## CFP Properdin, Homo sapiens [P27918]

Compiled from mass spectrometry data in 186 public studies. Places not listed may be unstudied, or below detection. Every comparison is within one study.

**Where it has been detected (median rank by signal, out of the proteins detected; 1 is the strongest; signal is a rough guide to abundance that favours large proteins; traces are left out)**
- aortic valve	rank 300 of 3800 (1 study)
- carotid artery	rank 250 of 2200 (1 study)
- drain fluid	rank 220 of 1500 (1 study)
- surgical drain fluid	rank 290 of 1700 (1 study)
- follicular fluid	rank 250 of 980 (1 study)
- synovial fluid	rank 190 of 490 (1 study)
- blood neutrophils	rank 520 of 3500 (10 studies, middle half 380 to 710)
- blood serum	rank 180 of 400 (19 studies, middle half 160 to 200)
- blood plasma	rank 170 of 380 (41 studies, middle half 150 to 220)
- outer annulus fibrosus	rank 360 of 1500 (1 study)
- gingival crevicular fluid	rank 320 of 880 (1 study)
- carotid atherosclerotic plaque	rank 740 of 4400 (1 study)
- bronchoalveolar lavage fluid (Homo sapiens with Severe acute respiratory syndrome coronavirus 2)	rank 320 of 720 (1 study)
- dermal interstitial fluid	rank 270 of 480 (1 study)
- aqueous humor	rank 530 of 1500 (2 studies, 480 to 580)
- neutrophils	rank 800 of 3200 (3 studies, 340 to 1100)
- bronchoalveolar lavage fluid	rank 620 of 1800 (3 studies, 210 to 1200)
- leukocytes	rank 460 of 880 (1 study)
- dental plaque (microbial community with Homo sapiens)	rank 800 of 2500 (1 study)
- cerebrospinal fluid	rank 580 of 1000 (6 studies, 480 to 820)
- uterine fluid	rank 910 of 2400 (1 study)
- mitral valve	rank 520 of 780 (1 study)
- lymph node perfusate	rank 730 of 1500 (1 study)
- saliva (microbial community with Homo sapiens)	rank 700 of 1400 (1 study)
- amniotic fluid	rank 800 of 1800 (1 study)
- synovial membrane	rank 1700 of 7000 (1 study)
- sputum	rank 1100 of 2600 (1 study)
- intervertebral disc (Homo sapiens with Mycobacterium tuberculosis)	rank 860 of 1400 (1 study)
- intervertebral disc	rank 870 of 1400 (1 study)
- thoracic aorta	rank 2000 of 6800 (1 study)
- ocular surface	rank 1000 of 1600 (1 study)
- sonicate fluid	rank 1300 of 2700 (1 study)
- ME-1 cells	rank 2000 of 5800 (1 study)
- thrombus	rank 1100 of 1800 (2 studies, 770 to 1500)
- glomeruli	rank 1700 of 3800 (2 studies, 480 to 2800)
- colon	rank 1900 of 4800 (3 studies, 600 to 3700)
- pelvis	rank 2100 of 5400 (1 study)
- low-density neutrophils	rank 1600 of 3200 (1 study)
- pleura	rank 2400 of 5500 (1 study)
- skull bone marrow	rank 2200 of 4300 (1 study)
- naive T cells	rank 2500 of 5400 (1 study)
- skull	rank 2300 of 4200 (2 studies, 1500 to 3100)
- liver	rank 3100 of 7000 (2 studies, 2900 to 3200)
- pancreatic tumor	rank 3300 of 8200 (2 studies, 1500 to 5200)
- acute myeloid leukemia cells	rank 2400 of 4300 (1 study)
- liver metastasis	rank 3400 of 7000 (1 study)
- skin	rank 2400 of 3400 (3 studies, 2300 to 3100)
- peripheral blood mononuclear cells	rank 3500 of 6600 (1 study)
- vertebra	rank 3200 of 5700 (1 study)
- intermediate monocytes	rank 2800 of 4100 (1 study)
- AML cells	rank 3400 of 6000 (1 study)
- AML blasts	rank 3200 of 5000 (1 study)
- peripheral blood AML blasts	rank 3500 of 5500 (1 study)
- bone marrow plasma cells	rank 3600 of 5900 (1 study)
- melanoma	rank 3300 of 4800 (1 study)
- left atrium	rank 3400 of 5300 (1 study)
- tumor	rank 3800 of 6200 (1 study)
- head and neck squamous cell carcinoma tumor	rank 4700 of 9200 (1 study)
- peripheral blood leukemia cells	rank 3600 of 5500 (1 study)
- right atrium	rank 3600 of 5300 (1 study)
- vertebra bone marrow	rank 3600 of 5400 (1 study)
- colorectal tumor	rank 5300 of 10000 (1 study)
- breast	rank 4700 of 7300 (1 study)
- ovarian tumor	rank 5000 of 7700 (2 studies, 3900 to 6100)
- leukemic stem/progenitor cells	rank 5400 of 7800 (1 study)

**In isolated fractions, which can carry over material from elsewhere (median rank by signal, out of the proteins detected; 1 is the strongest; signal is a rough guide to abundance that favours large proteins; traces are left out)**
- neutrophils, neutrophil extracellular traps	rank 36 of 640 (1 study)
- blood plasma, perchloric acid-soluble fraction	rank 44 of 660 (1 study)
- synovial fluid, depleted of abundant proteins	rank 56 of 350 (1 study)
- blood plasma, depleted of abundant proteins (Homo sapiens with Salmonella enterica)	rank 73 of 350 (1 study)
- blood serum, depleted of abundant proteins	rank 110 of 660 (10 studies, middle half 72 to 170)
- blood plasma, depleted of abundant proteins	rank 110 of 710 (22 studies, middle half 87 to 160)
- blood plasma, extracellular vesicles	rank 140 of 770 (4 studies, 32 to 230)
- hemodialysis filter membrane eluate, eluate	rank 200 of 1000 (1 study)
- platelets, secretome	rank 270 of 1900 (1 study)
- aorta, heparin cation exchange peak	rank 310 of 1900 (1 study)
- aorta, whole extract	rank 500 of 2000 (1 study)
- MDA-MB-231 cells, culture medium	rank 760 of 2700 (1 study)
- ascites, extracellular vesicles	rank 830 of 2900 (1 study)

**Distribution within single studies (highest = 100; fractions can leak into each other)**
- Kupffer cells 100
- ME-1 cells 100, UT-7 cells 16, MOLM-13 cells 6, OCI-AML3 cells 5
- fractions of blood plasma: depleted of abundant proteins 100, whole 24, extracellular vesicles 17

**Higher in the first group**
- blood plasma of adult humans depleted of 14 abundant proteins | dilated cardiomyopathy vs healthy controls | 8.8× (n=25)
- serum from human adults depleted of abundant proteins | 4 months after COVID-19 vs acute phase | 1.7× (n=16)
- cerebrospinal fluid from human patients | subarachnoid hemorrhage vs control | 2.1× (n=4)
- purified Chlamydia trachomatis L2 elementary bodies after incubation with human serum | normal human serum vs heat-inactivated human serum | quantified only in normal serum (n=3)
- full-thickness skin biopsies from leg wounds of healthy older adults | 2 days after wounding vs 1 day after wounding | 1.6× (n=14)
- sonicate fluid from arthroplasty components removed at revision surgery from people | periprosthetic joint infection vs non-infectious arthroplasty failure | 2.2× (n=24)
- tissue-engineered human veins | reconditioning with whole blood vs decellularized | 5.2× (n=15)

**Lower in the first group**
- purified blood neutrophil granulocytes from humans | chronic granulomatous disease vs healthy | 1.7× (n=5)
- large extracellular vesicles isolated from blood plasma of healthy adults | 7 days storage vs immediate processing, citrate tube | 3.7× (n=3)
- extracellular vesicles isolated from human blood plasma | severe vs mild COVID-19 | 6× (n=8)
- serum from human adults | ARDS vs healthy controls | 2.1× (n=5)
- human induced pluripotent stem cells 201B7 vs human dermal fibroblasts HDF1388 in culture | iPSC 201B7 vs parental dermal fibroblasts | quantified only in Fibroblasts (n=3)
- serum-free culture medium of human MDA-MB-231 breast cancer cells | palbociclib (7 days) vs DMSO | 1.9× (n=3)
- neutrophil extracellular traps released by human blood neutrophils | PAR2 agonist AC 264613 (100 µM, 3 h) vs untreated | 4.7× (n=3)

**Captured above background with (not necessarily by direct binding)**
- pooled human plasma affinity-enriched on Strep-Tactin resin with a tagged bait | streptolysin O pull-down vs GFP pull-down, 50% plasma | quantified only in SLO 50% (n=3, technical repeats)
- Strep-Tactin pull-downs from pooled human blood plasma | streptolysin O pull-down vs GFP alone, undiluted plasma | 23× (n=3, technical repeats)
- Strep-Tactin pull-downs from pooled human blood plasma | C5a peptidase pull-down vs GFP alone, undiluted plasma | 36× (n=3, technical repeats)
- Strep-Tactin pull-downs from pooled human blood plasma | streptolysin O pull-down vs GFP alone, plasma diluted to 50% | 15× (n=3, technical repeats)
- Strep-Tactin pull-downs from pooled human blood plasma | C5a peptidase pull-down vs GFP alone, plasma diluted to 50% | 5.2× (n=3, technical repeats)

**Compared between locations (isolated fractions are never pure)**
- guanidine-HCl extracts of thoracic aortic aneurysm tissue from patients | anion exchange late peak vs protein extract | 33× lower (n=3)
- guanidine-HCl extracts of thoracic aortic aneurysm tissue from patients | anion exchange early peak vs protein extract | 85× lower (n=3)
- Homo sapiens blood plasma | extracellular vesicles vs neat plasma | 12× higher (n=2, technical repeats)
- Homo sapiens cerebrospinal fluid | extracellular vesicles vs input CSF | 2.7× higher (n=2, technical repeats)
- Homo sapiens extracellular vesicles | cerebrospinal fluid vs blood plasma, medulloblastoma patients | 8.3× lower (n=3)
- Homo sapiens | dermal interstitial fluid vs blood plasma | 5.3× lower (n=5)
- Homo sapiens | skull vs pelvis | 1.5× lower (n=15)
- Homo sapiens | subacromial bursa vs supraspinatus tendon | 2.9× lower (n=7)